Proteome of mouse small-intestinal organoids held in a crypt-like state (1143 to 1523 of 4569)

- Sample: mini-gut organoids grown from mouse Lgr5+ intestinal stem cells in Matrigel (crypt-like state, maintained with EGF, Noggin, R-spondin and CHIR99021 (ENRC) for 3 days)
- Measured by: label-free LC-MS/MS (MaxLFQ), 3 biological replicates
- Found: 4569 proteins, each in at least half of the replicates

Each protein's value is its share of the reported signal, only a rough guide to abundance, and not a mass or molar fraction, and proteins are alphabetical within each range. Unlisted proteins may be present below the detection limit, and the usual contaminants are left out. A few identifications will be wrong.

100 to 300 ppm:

| gene name | accession | protein name |
| --- | --- | --- |
| Atxn2l | Q7TQH0 | Ataxin-2-like protein |
| Cdv3 | Q4VAA2 | Protein CDV3 |
| Ces2a | Q8QZR3 | Pyrethroid hydrolase Ces2a |
| Cnn3 | Q9DAW9 | Calponin-3 |
| Dbt | P53395 | Lipoamide acyltransferase component of branched-chain alpha-keto acid dehydrogenase complex, mitochondrial |
| Dnajc8 | Q6NZB0 | DnaJ homolog subfamily C member 8 |
| Elob | P62869 | Elongin-B |
| Fis1 | Q9CQ92 | Mitochondrial fission 1 protein |
| G3bp2 | P97379 | Ras GTPase-activating protein-binding protein 2 |
| Gna14 | P30677 | Guanine nucleotide-binding protein subunit alpha-14 |
| Gorasp2 | Q99JX3 | Golgi reassembly-stacking protein 2 |
| Gpx2 | Q9JHC0 | Glutathione peroxidase 2 |
| Gsta3 | P30115 | Glutathione S-transferase A3 |
| Hacd3 | Q8K2C9 | Very-long-chain (3R)-3-hydroxyacyl-CoA dehydratase 3 |
| Mrps9 | Q9D7N3 | Small ribosomal subunit protein uS9m |
| Msh6 | P54276 | DNA mismatch repair protein Msh6 |
| Ndufs7 | Q9DC70 | NADH dehydrogenase [ubiquinone] iron-sulfur protein 7, mitochondrial |
| Nup210 | Q9QY81 | Nuclear pore membrane glycoprotein 210 |
| Pabpn1 | Q8CCS6 | Polyadenylate-binding protein 2 |
| Pes1 | Q9EQ61 | Pescadillo homolog |
| Pgls | Q9CQ60 | 6-phosphogluconolactonase |
| Psip1 | Q99JF8 | PC4 and SFRS1-interacting protein |
| Purb | O35295 | Transcriptional regulator protein Pur-beta |
| Rab1b | Q9D1G1 | Ras-related protein Rab-1B |
| Ripk3 | Q9QZL0 | Receptor-interacting serine/threonine-protein kinase 3 |
| Rpa1 | Q8VEE4 | Replication protein A 70 kDa DNA-binding subunit |
| Srprb | P47758 | Signal recognition particle receptor subunit beta |
| Ubr4 | A2AN08 | E3 ubiquitin-protein ligase UBR4 |
| Uchl3 | Q9JKB1 | Ubiquitin carboxyl-terminal hydrolase isozyme L3 |
| Uqcr10 | Q8R1I1 | Cytochrome b-c1 complex subunit 9 |

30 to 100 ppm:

| gene | accession | protein name |
| --- | --- | --- |
| Aadac | Q99PG0 | Arylacetamide deacetylase |
| Abcb7 | Q61102 | Iron-sulfur clusters transporter ABCB7, mitochondrial |
| Acaca | Q5SWU9 | Acetyl-CoA carboxylase 1 |
| Acot2 | Q9QYR9 | Acyl-coenzyme A thioesterase 2, mitochondrial |
| Acsf3 | Q3URE1 | Malonate--CoA ligase ACSF3, mitochondrial |
| Acsl1 | P41216 | Long-chain-fatty-acid--CoA ligase 1 |
| Actl6a | Q9Z2N8 | Actin-like protein 6A |
| Ada | P03958 | Adenosine deaminase |
| Add1 | Q9QYC0 | Alpha-adducin |
| Adk | P55264 | Adenosine kinase |
| Afg2a | Q3UMC0 | ATPase family gene 2 protein homolog A |
| Ak4 | Q9WUR9 | Adenylate kinase 4, mitochondrial |
| Akr1b7 | P21300 | Aldo-keto reductase family 1 member B7 |
| Aldh16a1 | Q571I9 | Aldehyde dehydrogenase family 16 member A1 |
| Aldoc | P05063 | Fructose-bisphosphate aldolase C |
| Anp32e | P97822 | Acidic leucine-rich nuclear phosphoprotein 32 family member E |
| Anpep | P97449 | Aminopeptidase N |
| Anxa6 | P14824 | Annexin A6 |
| Ap1b1 | O35643 | AP-1 complex subunit beta-1 |
| Ap1g1 | P22892 | AP-1 complex subunit gamma-1 |
| Ap2a1 | P17426 | AP-2 complex subunit alpha-1 |
| Ap2m1 | P84091 | AP-2 complex subunit mu |
| Ap3b1 | Q9Z1T1 | AP-3 complex subunit beta-1 |
| Apeh | Q8R146 | Acylamino-acid-releasing enzyme |
| Apool | Q78IK4 | MICOS complex subunit Mic27 |
| Arfgef1 | G3X9K3 | Brefeldin A-inhibited guanine nucleotide-exchange protein 1 |
| Arl6ip1 | Q9JKW0 | ADP-ribosylation factor-like protein 6-interacting protein 1 |
| Armc10 | Q9D0L7 | Armadillo repeat-containing protein 10 |
| Asph | Q8BSY0 | Aspartyl/asparaginyl beta-hydroxylase |
| Atad1 | Q9D5T0 | Outer mitochondrial transmembrane helix translocase |
| Atl2 | Q6PA06 | Atlastin-2 |
| Atp6v1e1 | P50518 | V-type proton ATPase subunit E 1 |
| Bax | Q07813 | Apoptosis regulator BAX |
| Bop1 | P97452 | Ribosome biogenesis protein BOP1 |
| Brix1 | Q9DCA5 | Ribosome biogenesis protein BRX1 homolog |
| Capns1 | O88456 | Calpain small subunit 1 |
| Casp8 | O89110 | Caspase-8 |
| Cast | P51125 | Calpastatin |
| Cbr3 | Q8K354 | Carbonyl reductase [NADPH] 3 |
| Cbx1 | P83917 | Chromobox protein homolog 1 |
| Ccdc50 | Q810U5 | Coiled-coil domain-containing protein 50 |
| Cd44 | P15379 | CD44 antigen |
| Cd63 | P41731 | CD63 antigen |
| Cers6 | Q8C172 | Ceramide synthase 6 |
| Chgb | P16014 | Secretogranin-1 |
| Chordc1 | Q9D1P4 | Cysteine and histidine-rich domain-containing protein 1 |
| Cisd1 | Q91WS0 | CDGSH iron-sulfur domain-containing protein 1 |
| Cisd2 | Q9CQB5 | CDGSH iron-sulfur domain-containing protein 2 |
| Cisd3 | B1AR13 | CDGSH iron-sulfur domain-containing protein 3, mitochondrial |
| Ckap5 | A2AGT5 | Cytoskeleton-associated protein 5 |
| Clca1 | Q9D7Z6 | Calcium-activated chloride channel regulator 1 |
| Cldn3 | Q9Z0G9 | Claudin-3 |
| Clic4 | Q9QYB1 | Chloride intracellular channel protein 4 |
| Clptm1 | Q8VBZ3 | Putative lipid scramblase CLPTM1 |
| Clpx | Q9JHS4 | ATP-dependent clpX-like chaperone, mitochondrial |
| Cltb | Q6IRU5 | Clathrin light chain B |
| Cnot1 | Q6ZQ08 | CCR4-NOT transcription complex subunit 1 |
| Colgalt1 | Q8K297 | Procollagen galactosyltransferase 1 |
| Cope | O89079 | Coatomer subunit epsilon |
| Cops4 | O88544 | COP9 signalosome complex subunit 4 |
| Copz1 | P61924 | Coatomer subunit zeta-1 |
| Cpsf2 | O35218 | Cleavage and polyadenylation specificity factor subunit 2 |
| Cpsf6 | Q6NVF9 | Cleavage and polyadenylation specificity factor subunit 6 |
| Crip1 | P63254 | Cysteine-rich protein 1 |
| Crocc | Q8CJ40 | Rootletin |
| Cryl1 | Q99KP3 | Lambda-crystallin homolog |
| Csnk1a1 | Q8BK63 | Casein kinase I isoform alpha |
| Csnk2b | P67871 | Casein kinase II subunit beta |
| Cth | Q8VCN5 | Cystathionine gamma-lyase |
| Cul1 | Q9WTX6 | Cullin-1 |
| Dcps | Q9DAR7 | m7GpppX diphosphatase |
| Dctn2 | Q99KJ8 | Dynactin subunit 2 |
| Ddx42 | Q810A7 | ATP-dependent RNA helicase DDX42 |
| Defa20 | Q45VN2 | Alpha-defensin 20 |
| Dglucy | Q8BH86 | D-glutamate cyclase, mitochondrial |
| Dhcr7 | O88455 | 7-dehydrocholesterol reductase |
| Dhfr | P00375 | Dihydrofolate reductase |
| Dis3 | Q9CSH3 | Exosome complex exonuclease RRP44 |
| Dmbt1 | Q60997 | Scavenger receptor cysteine-rich domain-containing protein DMBT1 |
| Dnaja3 | Q99M87 | DnaJ homolog subfamily A member 3, mitochondrial |
| Dnajc7 | Q9QYI3 | DnaJ homolog subfamily C member 7 |
| Dnttip2 | Q8R2M2 | Deoxynucleotidyltransferase terminal-interacting protein 2 |
| Dock7 | Q8R1A4 | Dedicator of cytokinesis protein 7 |
| Drg1 | P32233 | Developmentally-regulated GTP-binding protein 1 |
| Dynll2 | Q9D0M5 | Dynein light chain 2, cytoplasmic |
| Ebna1bp2 | Q9D903 | Probable rRNA-processing protein EBP2 |
| Edc4 | Q3UJB9 | Enhancer of mRNA-decapping protein 4 |
| Edf1 | Q9JMG1 | Endothelial differentiation-related factor 1 |
| Eef1e1 | Q9D1M4 | Eukaryotic translation elongation factor 1 epsilon-1 |
| Eefsec | Q9JHW4 | Selenocysteine-specific elongation factor |
| Efhd2 | Q9D8Y0 | EF-hand domain-containing protein D2 |
| Ehd1 | Q9WVK4 | EH domain-containing protein 1 |
| Eif3j1/Eif3j2 | Q3UGC7 | Eukaryotic translation initiation factor 3 subunit J-A |
| Eif3k | Q9DBZ5 | Eukaryotic translation initiation factor 3 subunit K |
| Eloc | P83940 | Elongin-C |
| Elp1 | Q7TT37 | Elongator complex protein 1 |
| Engase | Q8BX80 | Cytosolic endo-beta-N-acetylglucosaminidase |
| Epb41l3 | Q9WV92 | Band 4.1-like protein 3 |
| Eps8 | Q08509 | Epidermal growth factor receptor kinase substrate 8 |
| Exosc10 | P56960 | Exosome complex component 10 |
| Fabp1 | P12710 | Fatty acid-binding protein, liver |
| Fads1 | Q920L1 | Acyl-CoA (8-3)-desaturase |
| Fads2 | Q9Z0R9 | Acyl-CoA 6-desaturase |
| Fbll1 | Q80WS3 | RNA 2'-O-methyltransferase FBLL1 |
| Fermt1 | P59113 | Fermitin family homolog 1 |
| Fkbp1a | P26883 | Peptidyl-prolyl cis-trans isomerase FKBP1A |
| Flii | Q9JJ28 | Protein flightless-1 homolog |
| Ftsj3 | Q9DBE9 | pre-rRNA 2'-O-ribose RNA methyltransferase FTSJ3 |
| Fxr1 | Q61584 | RNA-binding protein FXR1 |
| Galnt7 | Q80VA0 | N-acetylgalactosaminyltransferase 7 |
| Gatd3 | Q9D172 | Glutamine amidotransferase-like class 1 domain-containing protein 3, mitochondrial |
| Gcc2 | Q8CHG3 | GRIP and coiled-coil domain-containing protein 2 |
| Get3 | O54984 | ATPase GET3 |
| Gfus | P23591 | GDP-L-fucose synthase |
| Glb1 | P23780 | Beta-galactosidase |
| Glrx5 | Q80Y14 | Glutaredoxin-related protein 5, mitochondrial |
| Gmppb | Q8BTZ7 | Mannose-1-phosphate guanylyltransferase catalytic subunit beta |
| Gnai3 | Q9DC51 | Guanine nucleotide-binding protein G(i) subunit alpha-3 |
| Gnas | P63094 | Guanine nucleotide-binding protein G(s) subunit alpha isoforms short |
| Gnl3 | Q8CI11 | Guanine nucleotide-binding protein-like 3 |
| Got1 | P05201 | Aspartate aminotransferase, cytoplasmic |
| Gpd1l | Q3ULJ0 | Glycerol-3-phosphate dehydrogenase 1-like protein |
| Grhpr | Q91Z53 | Glyoxylate reductase/hydroxypyruvate reductase |
| Gstt3 | Q99L20 | Glutathione S-transferase theta-3 |
| Hat1 | Q8BY71 | Histone acetyltransferase type B catalytic subunit |
| Hint2 | Q9D0S9 | Adenosine 5'-monophosphoramidase HINT2 |
| Hm13 | Q9D8V0 | Signal peptide peptidase |
| Hmgb3 | O54879 | High mobility group protein B3 |
| Hmgcs2 | P54869 | Hydroxymethylglutaryl-CoA synthase, mitochondrial |
| Hmgn1 | P18608 | Non-histone chromosomal protein HMG-14 |
| Hmgn5 | Q9JL35 | High mobility group nucleosome-binding domain-containing protein 5 |
| Hmox2 | O70252 | Heme oxygenase 2 |
| Hnrnph2 | P70333 | Heterogeneous nuclear ribonucleoprotein H2 |
| Hpcal1/Hpca | P62748 | Hippocalcin-like protein 1 |
| Hsd17b13 | Q8VCR2 | 17-beta-hydroxysteroid dehydrogenase 13 |
| Hspa4l | P48722 | Heat shock 70 kDa protein 4L |
| Igf2bp2 | Q5SF07 | Insulin-like growth factor 2 mRNA-binding protein 2 |
| Igf2bp3 | Q9CPN8 | Insulin-like growth factor 2 mRNA-binding protein 3 |
| Igf2r | Q07113 | Cation-independent mannose-6-phosphate receptor |
| Isyna1 | Q9JHU9 | Inositol-3-phosphate synthase 1 |
| Itgav | P43406 | Integrin alpha-V |
| Ivd | Q9JHI5 | Isovaleryl-CoA dehydrogenase, mitochondrial |
| Kpna3 | O35344 | Importin subunit alpha-4 |
| Lpcat3 | Q91V01 | Lysophospholipid acyltransferase 5 |
| Lrrc47 | Q505F5 | Leucine-rich repeat-containing protein 47 |
| Lrrfip1 | Q3UZ39 | Leucine-rich repeat flightless-interacting protein 1 |
| Luc7l3 | Q5SUF2 | Luc7-like protein 3 |
| Magt1 | Q9CQY5 | Dolichyl-diphosphooligosaccharide--protein glycosyltransferase subunit MAGT1 |
| Manf | Q9CXI5 | Mesencephalic astrocyte-derived neurotrophic factor |
| Mapk1 | P63085 | Mitogen-activated protein kinase 1 |
| Mapk13 | Q9Z1B7 | Mitogen-activated protein kinase 13 |
| Mark2 | Q05512 | Serine/threonine-protein kinase MARK2 |
| Mccc1 | Q99MR8 | Methylcrotonoyl-CoA carboxylase subunit alpha, mitochondrial |
| Mccc2 | Q3ULD5 | Methylcrotonoyl-CoA carboxylase beta chain, mitochondrial |
| Me1 | P06801 | NADP-dependent malic enzyme |
| Me2 | Q99KE1 | NAD-dependent malic enzyme, mitochondrial |
| Metap1 | Q8BP48 | Methionine aminopeptidase 1 |
| Mettl26 | Q9DCS2 | Methyltransferase-like 26 |
| Mgst3 | Q9CPU4 | Glutathione S-transferase 3, mitochondrial |
| Mia3 | Q8BI84 | Transport and Golgi organization protein 1 homolog |
| Mmut | P16332 | Methylmalonyl-CoA mutase, mitochondrial |
| Mpp1 | P70290 | 55 kDa erythrocyte membrane protein |
| Mpst | Q99J99 | 3-mercaptopyruvate sulfurtransferase |
| Mrpl1 | Q99N96 | Large ribosomal subunit protein uL1m |
| Mrpl11 | Q9CQF0 | Large ribosomal subunit protein uL11m |
| Mrpl13 | Q9D1P0 | Large ribosomal subunit protein uL13m |
| Mrpl19 | Q9D338 | Large ribosomal subunit protein bL19m |
| Mrpl2 | Q9D773 | Large ribosomal subunit protein uL2m |
| Mrpl22 | Q8BU88 | Large ribosomal subunit protein uL22m |
| Mrpl3 | Q99N95 | Large ribosomal subunit protein uL3m |
| Mrpl39 | Q9JKF7 | Large ribosomal subunit protein mL39 |
| Mrpl45 | Q9D0Q7 | Large ribosomal subunit protein mL45 |
| Mrpl9 | Q99N94 | Large ribosomal subunit protein bL9m |
| Mrps31 | Q61733 | Small ribosomal subunit protein mS31 |
| Mrps34 | Q9JIK9 | Small ribosomal subunit protein mS34 |
| Mrps7 | Q80X85 | Small ribosomal subunit protein uS7m |
| Mrto4 | Q9D0I8 | mRNA turnover protein 4 homolog |
| Msh2 | P43247 | DNA mismatch repair protein Msh2 |
| Mtco1 | P00397 | Cytochrome c oxidase subunit 1 |
| Mtpn | P62774 | Myotrophin |
| Muc13 | P19467 | Mucin-13 |
| Mvd | Q99JF5 | Diphosphomevalonate decarboxylase |
| Myef2 | Q8C854 | Myelin expression factor 2 |
| Myl1/Myl3 | P05977 | Myosin light chain 1/3, skeletal muscle isoform |
| Myo18a | Q9JMH9 | Unconventional myosin-XVIIIa |
| Ncstn | P57716 | Nicastrin |
| Ndrg1 | Q62433 | Protein NDRG1 |
| Ndufa2 | Q9CQ75 | NADH dehydrogenase [ubiquinone] 1 alpha subcomplex subunit 2 |
| Ndufa5 | Q9CPP6 | NADH dehydrogenase [ubiquinone] 1 alpha subcomplex subunit 5 |
| Ndufa6 | Q9CQZ5 | NADH dehydrogenase [ubiquinone] 1 alpha subcomplex subunit 6 |
| Ndufb10 | Q9DCS9 | NADH dehydrogenase [ubiquinone] 1 beta subcomplex subunit 10 |
| Ndufb5 | Q9CQH3 | NADH dehydrogenase [ubiquinone] 1 beta subcomplex subunit 5, mitochondrial |
| Ndufb9 | Q9CQJ8 | NADH dehydrogenase [ubiquinone] 1 beta subcomplex subunit 9 |
| Ndufc2 | Q9CQ54 | NADH dehydrogenase [ubiquinone] 1 subunit C2 |
| Ndufs8 | Q8K3J1 | NADH dehydrogenase [ubiquinone] iron-sulfur protein 8, mitochondrial |
| Nhp2 | Q9CRB2 | H/ACA ribonucleoprotein complex subunit 2 |
| Nln | Q91YP2 | Neurolysin, mitochondrial |
| Nmt1 | O70310 | Glycylpeptide N-tetradecanoyltransferase 1 |
| Npm3 | Q9CPP0 | Nucleoplasmin-3 |
| Nucks1 | Q80XU3 | Nuclear ubiquitous casein and cyclin-dependent kinase substrate 1 |
| Nudt21 | Q9CQF3 | Cleavage and polyadenylation specificity factor subunit 5 |
| Nup107 | Q8BH74 | Nuclear pore complex protein Nup107 |
| Nup133 | Q8R0G9 | Nuclear pore complex protein Nup133 |
| Nup160 | Q9Z0W3 | Nuclear pore complex protein Nup160 |
| Nup214 | Q80U93 | Nuclear pore complex protein Nup214 |
| Nup50 | Q9JIH2 | Nuclear pore complex protein Nup50 |
| Nup62 | Q63850 | Nuclear pore glycoprotein p62 |
| Nutf2 | P61971 | Nuclear transport factor 2 |
| Nxf1 | Q99JX7 | Nuclear RNA export factor 1 |
| Otc | P11725 | Ornithine transcarbamylase, mitochondrial |
| Pacsin2 | Q9WVE8 | Protein kinase C and casein kinase substrate in neurons protein 2 |
| Pafah1b1 | P63005 | Platelet-activating factor acetylhydrolase IB subunit beta |
| Pafah1b2 | Q61206 | Platelet-activating factor acetylhydrolase IB subunit alpha2 |
| Pc | Q05920 | Pyruvate carboxylase, mitochondrial |
| Pcca | Q91ZA3 | Propionyl-CoA carboxylase alpha chain, mitochondrial |
| Pccb | Q99MN9 | Propionyl-CoA carboxylase beta chain, mitochondrial |
| Pcyox1 | Q9CQF9 | Prenylcysteine oxidase 1 |
| Pcyt1a | P49586 | Choline-phosphate cytidylyltransferase A |
| Pdap1 | Q3UHX2 | 28 kDa heat- and acid-stable phosphoprotein |
| Pdcd4 | Q61823 | Programmed cell death protein 4 |
| Pdcd6 | P12815 | Programmed cell death protein 6 |
| Pdhx | Q8BKZ9 | Pyruvate dehydrogenase protein X component, mitochondrial |
| Pdxk | Q8K183 | Pyridoxal kinase |
| Pelp1 | Q9DBD5 | Proline-, glutamic acid- and leucine-rich protein 1 |
| Pepd | Q11136 | Xaa-Pro dipeptidase |
| Pgp | Q8CHP8 | Glycerol-3-phosphate phosphatase |
| Phldb1 | Q6PDH0 | Pleckstrin homology-like domain family B member 1 |
| Picalm | Q7M6Y3 | Phosphatidylinositol-binding clathrin assembly protein |
| Pigs | Q6PD26 | GPI-anchor transamidase component PIGS |
| Pitpnb | P53811 | Phosphatidylinositol transfer protein beta isoform |
| Pkp3 | Q9QY23 | Plakophilin-3 |
| Plaa | P27612 | Phospholipase A-2-activating protein |
| Plgrkt | Q9D3P8 | Plasminogen receptor (KT) |
| Plpp1 | Q61469 | Phospholipid phosphatase 1 |
| Plrg1 | Q922V4 | Pleiotropic regulator 1 |
| Plxnb2 | B2RXS4 | Plexin-B2 |
| Pmm2 | Q9Z2M7 | Phosphomannomutase 2 |
| Pmpcb | Q9CXT8 | Mitochondrial-processing peptidase subunit beta |
| Poldip3 | Q8BG81 | Polymerase delta-interacting protein 3 |
| Polr2a | P08775 | DNA-directed RNA polymerase II subunit RPB1 |
| Pon2 | Q62086 | Serum paraoxonase/arylesterase 2 |
| Ppa2 | Q91VM9 | Inorganic pyrophosphatase 2, mitochondrial |
| Ppp1cc | P63087 | Serine/threonine-protein phosphatase PP1-gamma catalytic subunit |
| Ppp2r2a | Q6P1F6 | Serine/threonine-protein phosphatase 2A 55 kDa regulatory subunit B alpha isoform |
| Prdm16 | A2A935 | Histone-lysine N-methyltransferase PRDM16 |
| Prmt5 | Q8CIG8 | Protein arginine N-methyltransferase 5 |
| Prpf31 | Q8CCF0 | U4/U6 small nuclear ribonucleoprotein Prp31 |
| Prpf4 | Q9DAW6 | U4/U6 small nuclear ribonucleoprotein Prp4 |
| Prpsap1 | Q9D0M1 | Phosphoribosyl pyrophosphate synthase-associated protein 1 |
| Prrc2c | Q3TLH4 | Protein PRRC2C |
| Psmb3 | Q9R1P1 | Proteasome subunit beta type-3 |
| Psmd14 | O35593 | 26S proteasome non-ATPase regulatory subunit 14 |
| Psmd5 | Q8BJY1 | 26S proteasome non-ATPase regulatory subunit 5 |
| Psme2 | P97372 | Proteasome activator complex subunit 2 |
| Psme3 | P61290 | Proteasome activator complex subunit 3 |
| Ptges2 | Q8BWM0 | Prostaglandin E synthase 2 |
| Pum3 | Q8BKS9 | Pumilio homolog 3 |
| Pura | P42669 | Transcriptional activator protein Pur-alpha |
| Pxn | Q8VI36 | Paxillin |
| Q91V76 | Q91V76 | Ester hydrolase C11orf54 homolog |
| Qdpr | Q8BVI4 | Dihydropteridine reductase |
| Rad50 | P70388 | DNA repair protein RAD50 |
| Ralb | Q9JIW9 | Ras-related protein Ral-B |
| Ranbp3 | Q9CT10 | Ran-binding protein 3 |
| Rbm15 | Q0VBL3 | RNA-binding protein 15 |
| Rer1 | Q9CQU3 | Protein RER1 |
| Rfc5 | Q9D0F6 | Replication factor C subunit 5 |
| Rpia | P47968 | Ribose-5-phosphate isomerase |
| Rps27l | Q6ZWY3 | Small ribosomal subunit protein eS27-like |
| Rtn1 | Q8K0T0 | Reticulon-1 |
| Rttn | Q8R4Y8 | Rotatin |
| Sart1 | Q9Z315 | U4/U6.U5 tri-snRNP-associated protein 1 |
| Sart3 | Q9JLI8 | Spliceosome associated factor 3, U4/U6 recycling protein |
| Sbds | P70122 | Ribosome maturation protein SBDS |
| Scarb2 | O35114 | Lysosome membrane protein 2 |
| Scd2/Scd3 | P13011 | Stearoyl-CoA desaturase 2 |
| Scfd1 | Q8BRF7 | Sec1 family domain-containing protein 1 |
| Scrib | Q80U72 | Protein scribble homolog |
| Sec23a | Q01405 | Protein transport protein Sec23A |
| Septin2 | P42208 | Septin-2 |
| Septin5 | Q9Z2Q6 | Septin-5 |
| Serpinb5 | P70124 | Serpin B5 |
| Shtn1 | Q8K2Q9 | Shootin-1 |
| Skp1 | Q9WTX5 | S-phase kinase-associated protein 1 |
| Slc16a1 | P53986 | Monocarboxylate transporter 1 |
| Slfn9 | B1ARD6 | Schlafen family member 9 |
| Slirp | Q9D8T7 | SRA stem-loop-interacting RNA-binding protein, mitochondrial |
| Slk | O54988 | STE20-like serine/threonine-protein kinase |
| Sltm | Q8CH25 | SAFB-like transcription modulator |
| Smarcd2 | Q99JR8 | SWI/SNF-related matrix-associated actin-dependent regulator of chromatin subfamily D member 2 |
| Snrpb2 | Q9CQI7 | U2 small nuclear ribonucleoprotein B'' |
| Snrpg | P62309 | Small nuclear ribonucleoprotein G |
| Snx1 | Q9WV80 | Sorting nexin-1 |
| Snx3 | O70492 | Sorting nexin-3 |
| Snx5 | Q9D8U8 | Sorting nexin-5 |
| Son | Q9QX47 | Protein SON |
| Sord | Q64442 | Sorbitol dehydrogenase |
| Spen | Q62504 | Msx2-interacting protein |
| Spg7 | Q3ULF4 | Mitochondrial inner membrane m-AAA protease component paraplegin |
| Sptlc1 | O35704 | Serine palmitoyltransferase 1 |
| Sptlc2 | P97363 | Serine palmitoyltransferase 2 |
| Srm | Q64674 | Spermidine synthase |
| Srp54 | P14576 | Signal recognition particle subunit SRP54 |
| Ssbp1 | Q9CYR0 | Single-stranded DNA-binding protein, mitochondrial |
| Stx12 | Q9ER00 | Syntaxin-12 |
| Sub1 | P11031 | Activated RNA polymerase II transcriptional coactivator p15 |
| Sugt1 | Q9CX34 | Protein SGT1 homolog |
| Sumo1 | P63166 | Small ubiquitin-related modifier 1 |
| Supt5h | O55201 | Transcription elongation factor SPT5 |
| Surf4 | Q64310 | Surfeit locus protein 4 |
| Sympk | Q80X82 | Symplekin |
| Sypl1 | O09117 | Synaptophysin-like protein 1 |
| Tbl3 | Q8C4J7 | Transducin beta-like protein 3 |
| Tbrg4 | Q91YM4 | FAST kinase domain-containing protein 4 |
| Tcea1 | P10711 | Transcription elongation factor A protein 1 |
| Tcerg1 | Q8CGF7 | Transcription elongation regulator 1 |
| Tes | P47226 | Testin |
| Timm13 | P62075 | Mitochondrial import inner membrane translocase subunit Tim13 |
| Tm9sf4 | Q8BH24 | Transmembrane 9 superfamily member 4 |
| Tmco1 | Q921L3 | Calcium load-activated calcium channel |
| Tmed4 | Q8R1V4 | Transmembrane emp24 domain-containing protein 4 |
| Tmem33 | Q9CR67 | Transmembrane protein 33 |
| Tmem43 | Q9DBS1 | Transmembrane protein 43 |
| Tmem97 | Q8VD00 | Sigma intracellular receptor 2 |
| Tmsb10 | Q6ZWY8 | Thymosin beta-10 |
| Tomm5 | B1AXP6 | Mitochondrial import receptor subunit TOM5 homolog |
| Tor1aip2 | Q8BYU6 | Torsin-1A-interacting protein 2 |
| Tsn | Q62348 | Translin |
| Ttll12 | Q3UDE2 | Tubulin--tyrosine ligase-like protein 12 |
| Ubqln1 | Q8R317 | Ubiquilin-1 |
| Ubtf | P25976 | Nucleolar transcription factor 1 |
| Ugt1a6 | Q64435 | UDP-glucuronosyltransferase 1A6 |
| Uqcrh | P99028 | Cytochrome b-c1 complex subunit 6, mitochondrial |
| Usp39 | Q3TIX9 | Ubiquitin carboxyl-terminal hydrolase 39 |
| Usp7 | Q6A4J8 | Ubiquitin carboxyl-terminal hydrolase 7 |
| Usp9x | P70398 | Ubiquitin carboxyl-terminal hydrolase 9X |
| Utp14a | Q640M1 | U3 small nucleolar RNA-associated protein 14 homolog A |
| Utp20 | Q5XG71 | Small subunit processome component 20 homolog |
| Vamp3 | P63024 | Vesicle-associated membrane protein 3 |
| Vamp8 | O70404 | Vesicle-associated membrane protein 8 |
| Vps4b | P46467 | Vacuolar protein sorting-associated protein 4B |
| Vrk1 | Q80X41 | Serine/threonine-protein kinase VRK1 |
| Vwa8 | Q8CC88 | von Willebrand factor A domain-containing protein 8 |
| Wdr18 | Q4VBE8 | WD repeat-containing protein 18 |
| Wdr5 | P61965 | WD repeat-containing protein 5 |
| Yars2 | Q8BYL4 | Tyrosine--tRNA ligase, mitochondrial |
| Ybx3 | Q9JKB3 | Y-box-binding protein 3 |
| Ykt6 | Q9CQW1 | Synaptobrevin homolog YKT6 |
| Yme1l1 | O88967 | ATP-dependent zinc metalloprotease YME1L1 |
| Ythdf3 | Q8BYK6 | YTH domain-containing family protein 3 |
| Zmpste24 | Q80W54 | CAAX prenyl protease 1 homolog |